Title: SPBC725.03 (Uncharacterized protein C725.03) in Schizosaccharomyces pombe [O94322]

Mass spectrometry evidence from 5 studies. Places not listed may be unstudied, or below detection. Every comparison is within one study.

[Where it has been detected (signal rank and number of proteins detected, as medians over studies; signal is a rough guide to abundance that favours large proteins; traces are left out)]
- cultured cells: no. 1800 of 3000 (2 studies, 1400 to 2300)

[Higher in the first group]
- thiamine (3 h, slp1 repression) vs no thiamine (3 h) [fission yeast p41-nmt1:slp1 cells grown in EMM]: 2× (n=4)
- thiamine (4 h, slp1 repression) vs 0 h [fission yeast p41-nmt1:slp1 cells grown in EMM]: 2.8× (n=4)
- thiamine (5 h, slp1 repression) vs 0 h [fission yeast p41-nmt1:slp1 cells grown in EMM]: 3.7× (n=4)
- thiamine (6 h, slp1 repression) vs 0 h [fission yeast p41-nmt1:slp1 cells grown in EMM]: 4.7× (n=4)
- phosphate-free medium for 4 h vs before starvation [Schizosaccharomyces pombe whole-cell lysates]: 2.4×
- phosphate-free medium for 8 h vs before starvation [Schizosaccharomyces pombe whole-cell lysates]: 4.6×
- phosphate-free medium for 12 h vs before starvation [Schizosaccharomyces pombe whole-cell lysates]: 5.5×
- phosphate-free medium for 24 h vs before starvation [Schizosaccharomyces pombe whole-cell lysates]: 6.6×
- phosphate starvation for 12 h vs phosphate-replete medium [culture medium of Schizosaccharomyces pombe cells grown in defined synthetic medium for 12 h]: 8.1× (n=3)